Homo sapiens NEDD4 family-interacting protein 2 (NDFIP2) [Q9NV92]

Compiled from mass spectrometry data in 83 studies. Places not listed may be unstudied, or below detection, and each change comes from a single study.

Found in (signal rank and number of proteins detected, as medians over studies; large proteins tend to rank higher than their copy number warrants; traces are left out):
• Ewing sarcoma cells | rank 2000 of 7300 (1 study)
• BEAS-2B cells | rank 1400 of 2500 (1 study)
• T cells | rank 2200 of 4400 (1 study)
• hepatic stellate cells | rank 2700 of 6400 (1 study)
• A549-ACE2 cells (Homo sapiens with Severe acute respiratory syndrome-related coronavirus) | rank 2800 of 5700 (1 study)
• IMR-90 cells | rank 3300 of 7500 (1 study)
• CD4+ T cells | rank 3400 of 7700 (1 study)
• A549-ACE2 cells | rank 2900 of 5700 (1 study)
• SW480 and SW620 cells | rank 2400 of 3700 (1 study)
• MelJuSo cells | rank 3300 of 6700 (1 study)
• A549-ACE2 cells (Homo sapiens with Severe acute respiratory syndrome coronavirus 2) | rank 3100 of 5700 (1 study)
• EGI-1 cells | rank 3200 of 5800 (1 study)
• Huh7 cells | rank 4500 of 10000 (2 studies, 3900 to 5100)
• SK-MEL-28 cells | rank 5100 of 11000 (1 study)
• 1321N1 cells | rank 5100 of 11000 (1 study)
• A375 cells | rank 3800 of 6100 (1 study)
• HEK293T cells | rank 4000 of 6300 (3 studies, 3200 to 4000)
• skin fibroblasts | rank 4300 of 7300 (2 studies, 2800 to 5900)
• melanoma cells | rank 4500 of 7400 (1 study)
• MDA-MB-231 cells | rank 4400 of 7100 (2 studies, 3300 to 5500)
• MFM223 and MDA-MB-231 cells | rank 4400 of 6900 (1 study)
• HepG2 cells | rank 4600 of 7200 (1 study)
• LM2 cells | rank 4700 of 7400 (1 study)
• SW620 cells | rank 4400 of 6500 (1 study)
• RCC4 cells | rank 4400 of 6300 (1 study)
• Flp-In 293 cells | rank 4800 of 7700 (1 study)
• HT-29 cells | rank 4600 of 6800 (1 study)
• SW1463 cells | rank 5200 of 8600 (1 study)
• jejunal enteroids | rank 4600 of 6700 (1 study)
• MDA-MB-468 cells | rank 6000 of 11000 (1 study)
• cholangiocytes | rank 5000 of 7500 (1 study)
• HAP1 cells | rank 5000 of 7600 (1 study)
• SH-SY5Y cells | rank 5700 of 8400 (1 study)
• COR-L24 cells | rank 5800 of 8500 (1 study)
• HaCaT cells | rank 5800 of 8400 (1 study)
• HEK293 cells | rank 6100 of 8900 (3 studies, 1100 to 6200)
• MIA PaCa-2 cells | rank 6000 of 8600 (1 study)

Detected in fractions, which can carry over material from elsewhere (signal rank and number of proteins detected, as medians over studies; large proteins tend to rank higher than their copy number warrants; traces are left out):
• HEK293T cells, lysosomes | rank 620 of 2700 (1 study)
• HEK293T cells, microsomes | rank 1600 of 5600 (1 study)

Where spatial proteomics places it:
• Golgi apparatus, including endosome and lysosome | HCC827 cells, MCF7 cells, NCI-H322 cells, U251 cells

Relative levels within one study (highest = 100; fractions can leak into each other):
• upper aerodigestive tract cancer cell lines 100, kidney cancer cell lines 91, pancreas cancer cell lines 80, large intestine cancer cell lines 72, down to pleura cancer cell lines 24
• BT-549 cells 100, HCC1937 cells 52, HCC1954 cells 43, HCC70 cells 30, down to MCF7 cells 19
• CAL-51 cells 100, SUM149PT cells 89, HCC1419 cells 82, BT-20 cells 70, down to MCF7 cells 49
• BT-549 cells 100, HCC1937 cells 67, MDA-MB-468 cells 66, MDA-MB-231 cells 54, down to HCC2157 cells 37
• hepatic stellate cells 100, liver sinusoidal endothelial cells 11
• TALL-104 cells 100, DND-41 cells 44, COG-LL-317 cells 44, ALL-SIL cells 33, down to RPMI-8402 cells 2
• fractions of HEK293T cells: REEP5-positive ER membrane vesicles 100, microsomes 43, whole 18
• fractions of HEK293T cells: SEC61b-positive ER membrane vesicles 100, microsomes 63, whole 22
• fractions of MDA-MB-231 cells: small extracellular vesicles 100, blebbisomes 88, motile vesicles 36, large extracellular vesicles 32

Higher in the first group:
• human A375 melanoma cells | CR-1-31-B (10 nM, 36 h) vs DMSO | quantified only in A375 CR-1-31-B (n=4)
• primary human intrahepatic cholangiocytes grown in culture | 3 µM Compound X (18 h) vs DMSO vehicle | 2.1-fold (n=3)
• primary human coronary artery endothelial cells cultured for 7 days | 1% O2 vs 20% O2 for 7 days | quantified only in 1% O2 (n=5)
• cultured human cells | covalent PIN1 inhibitor CL41 vs DMSO | 1.5-fold (n=2)
• cultured human cells (FamB set) | Torin plus ATR inhibitor vs Torin alone | 3.3-fold (n=4)
• cultured human cells | STM METTL3 inhibitor vs DMSO | 1.5-fold (n=4)
• human HCC827 lung adenocarcinoma cells | gefitinib-resistant HCC827/GR vs parental HCC827 | 3.1-fold (n=3)
• human HEK293 Flp-In T-REx cells with tetracycline-induced KRAS-APEX2 fusion | KRAS G12D vs wild-type KRAS expression | 1.6-fold (n=3)
• human HEK293 Flp-In T-REx cells with tetracycline-induced KRAS-APEX2 fusion | KRAS G13D vs wild-type KRAS expression | 1.6-fold (n=3)
• human HEK-293 cells | ferric ammonium citrate vs vehicle | 2.7-fold (n=3)
• human HEK293 cells | AOX expression in COX6B1 knockout vs COX6B1 knockout | 3.5-fold (n=3)
• human HEK293T cells | chronic heat stress 39 °C for 1 day vs 37 °C, wild type | 2.1-fold (n=3)
• lysosomes purified from human HEK293T cells | LYSET knockout vs wild type | 5-fold (n=3)
• human HFFF-TERT fibroblasts | MG132 (from 2 h after infection) vs no MG132, in vaccinia virus infection at 12 h | 2.1-fold (n=3)
• human HT-1080 fibrosarcoma cells | RSL3 vs vehicle (DMSO) | 1.4-fold (n=3)
• human Huh7 hepatoma cells | 1 mM FAC vs untreated | 2.1-fold (n=4)
• human Huh7 hepatoma cells | 10 mM FAC vs untreated | 3.5-fold (n=4)
• human Huh7 hepatoma cells | 1 mM FAC with copper vs untreated | 2.2-fold (n=4)
• human Huh7 hepatoma cells | 10 mM FAC with copper vs untreated | 3.2-fold (n=4)
• human iPSC-derived cells carrying doxycycline-inducible NGN2, cultured feeder-free | day 7 of neuronal induction vs undifferentiated iPSCs | 1.7-fold (n=3)
• human iPSC-derived cells carrying doxycycline-inducible NGN2, cultured feeder-free | day 14 of neuronal induction vs undifferentiated iPSCs | 2.9-fold (n=3)
• human induced pluripotent stem cells differentiated into keratinocytes in culture | day 17 of differentiation vs day 0 | 1.7-fold (n=5)
• human jejunal enteroids derived from adult stem cells | apical-out suspension culture vs Matrigel culture, both in differentiation medium for 6 days | 2-fold (n=4)
• human K562 leukemia cells | CDS2 knockout vs control sgRNA | 2.8-fold (n=4)
• lysosomes isolated by Lyso-IP from human K562 CRISPRi cells (total lysosomal extract) | MYLIP knockdown vs non-targeting control | 2.2-fold (n=3)
• lysosomes isolated by Lyso-IP from human K562 CRISPRi cells (total lysosomal extract) | ATP6V1E1 knockdown vs non-targeting control | 3.5-fold (n=3)
• human LNCaP cells grown in charcoal-stripped serum medium | 10 nM R1881 vs ethanol vehicle | 3.3-fold (n=3)
• membrane proteins from human lung adenocarcinoma cell lines | CL1-5 cell line vs CL1-0 cell line | quantified only in CL1-5 (n=3)
• human LX2 hepatic stellate cells | A-83-01 vs no inhibitor, both with TGFb | 1.7-fold (n=3)
• human MDA-MB-231 breast cancer cells | PLXNB2 siRNA knockdown vs control siRNA, both as clusters | 2.9-fold (n=3)
• human MDA-MB-231 breast cancer cells | palbociclib (7 days) vs DMSO, in serum-containing medium | 3.8-fold (n=2)
• human MDA-MB-231 breast cancer cells | palbociclib (7 days) vs DMSO, serum-free medium for the last 24 h | 1.7-fold (n=3)
• human OCI-Ly7 diffuse large B cell lymphoma cells | EZH2 inhibitor vs DMSO | 2.3-fold (n=4)
• human OCI-Ly8 diffuse large B cell lymphoma cells | EZH2 inhibitor vs DMSO | 2-fold (n=4)
• human OCI-Ly8 diffuse large B cell lymphoma cells | DOT1L inhibitor plus EZH2 inhibitor vs DMSO | 2-fold (n=4)
• in vitro differentiated human SGBS adipocytes | 10 µM TBBPA vs DMSO (8 days) | 3.5-fold (n=4)
• human SH-SY5Y neuroblastoma cells | differentiation for 10 days vs undifferentiated, wild type | 1.5-fold (n=3)
• human SK-MEL-2 melanoma cells | CDS2 knockout vs control sgRNA | 1.9-fold (n=4)
• in vitro stimulated primary human T cells | chronic vs acute stimulation at day 6 | 5.7-fold (n=3)
• in vitro stimulated primary human T cells | chronic vs acute stimulation at day 8 | 7.5-fold (n=3)
• small extracellular vesicles from human triple-negative breast cancer cells | chloroquine vs untreated | 1.8-fold (n=3)
• human U251 glioblastoma cells under continuous temozolomide treatment | temozolomide for 6 days vs untreated | 2.1-fold (n=5)
• human U251 glioblastoma cells under continuous temozolomide treatment | temozolomide for 10 days vs untreated | 2-fold (n=5)
• human VCaP prostate cancer cells after 2 days in hormone-deprived medium | 1 nM R1881 for 28 h vs DMSO | 2.2-fold (n=3)

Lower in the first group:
• human 1BR3-hTERT immortalized fibroblasts | 6 Gy irradiation (48 h) vs untreated, in PBRM1 knockout cells | 1.4-fold (n=2)
• human 22Rv1 prostate cancer cells vs human RWPE-1 benign prostate epithelial cells | 22Rv1 prostate cancer cells vs benign RWPE-1 cells, both in MEM | 4.9-fold (n=3)
• human A549 lung epithelial cells carrying an ISG15-promoter Renilla reporter (AIR cells) | IFN-beta deltaS13 10x vs mock | 2.4-fold (n=3)
• FACS-sorted erythroid cells from in vitro differentiation of human CD34+ hematopoietic stem and progenitor cells | polychromatophilic stage vs late basophilic stage | 2.9-fold (n=4)
• human HEK293 cells | COX6B1 knockout vs wild type | 3.3-fold (n=3)
• human HEK293 cells | SDHA knockout vs control | 1.9-fold (n=3)
• extracellular vesicles from human HEK-293T cells | TSPAN2 overexpression vs CD63 overexpression | 12-fold (n=3)
• human HEK293T cells | DMAC1 knockout vs wild type | quantified only in wild type (n=3)
• human HEK293T cells | NDUFB10 knockout vs wild type | quantified only in wild type (n=3)
• human HEK293T cells | 0.2 mM CoCl2 (24 h) vs untreated | 1.6-fold (n=3)
• human HL-60 acute myeloid leukemia cells | venetoclax-azacitidine resistant subline vs parental | 3.9-fold (n=4)
• human HMC3 microglial cells | narciclasine (24 h) vs DMSO | 2.7-fold (n=3)
• NP-40-insoluble fraction of human IMR90 lung fibroblasts | replicative senescent vs proliferative, both ATP-supplemented | 1.6-fold (n=4)
• proliferative early-passage human IMR90 lung fibroblasts | Inflachromene (5 days) vs untreated | 1.7-fold (n=3)
• human LNCaP prostate cancer cells vs human RWPE-1 benign prostate epithelial cells | LNCaP prostate cancer cells vs benign RWPE-1 cells, both in MEM | 6.7-fold (n=3)
• human MCF7 breast cancer cells | tamoxifen-resistant (TAMR) vs parental, both serum-starved and unstimulated | 2.4-fold (n=3)
• human MEG-01 megakaryoblastic cells | wild-type FLI1 overexpression vs empty vector | 2.3-fold (n=4)
• human PC3 prostate cancer cells vs human RWPE-1 benign prostate epithelial cells | PC3 prostate cancer cells vs benign RWPE-1 cells, both in MEM | quantified only in RWPE-1 MEM (n=3)
• human RWPE-1 benign prostate epithelial cells | KSFM vs MEM culture medium in RWPE-1 cells | 2-fold (n=3)

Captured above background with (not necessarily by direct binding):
• anti-FLAG pull-downs from human HEK293 cells | FLAG-ACAD11 pull-down vs empty vector control pull-down | 2.6-fold (n=5)
• antibody-guided proximity-labeling pull-downs from human HEK293T cells | anti-TOMM20 antibody vs control IgG | 7.5-fold (n=3)
• lysosome immunoprecipitations from human 293T cells expressing tagged TMEM192 | TMEM192-3xHA vs TMEM192-2xFLAG IP, in TECPR2 mutant cells | quantified only in MUT HA LysoIP (n=4)
• streptavidin pull-downs of APEX2-biotinylated proteins from human HEK293T cells | late endosome/lysosome APEX2 (LAMTOR1) vs cytosolic APEX2 (NES) | 3.6-fold (n=3)
• APEX proximity-labelling pull-downs from human HEK293T cells | APEX-p62 pull-down vs APEX alone | quantified only in APEX-p62 (n=5)

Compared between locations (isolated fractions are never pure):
• human HEK293T cells expressing cleavable epitope-tagged REEP5 | microsomes vs cell lysate | 2.2-fold higher (n=3)
• human HEK293T cells expressing cleavable epitope-tagged SEC61b | microsomes vs cell lysate | 2.5-fold higher (n=3)
• extracellular vesicles from human MDA-MB-231 breast cancer cells | MoVes vs small EVs | 2.5-fold lower (n=3)